# Sus scrofa ADAM2 Disintegrin and metalloproteinase domain-containing protein 2

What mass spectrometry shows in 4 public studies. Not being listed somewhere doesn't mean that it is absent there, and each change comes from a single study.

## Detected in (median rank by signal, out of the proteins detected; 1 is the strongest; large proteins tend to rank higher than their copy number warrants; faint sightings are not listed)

sperm — #150 of 1700 (1 study)
sperm — #230 of 1500 (2 studies, 200 to 260)

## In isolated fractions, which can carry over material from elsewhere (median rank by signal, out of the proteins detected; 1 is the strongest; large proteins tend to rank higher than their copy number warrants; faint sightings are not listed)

seminal plasma, extracellular vesicles — #260 of 1200 (1 study)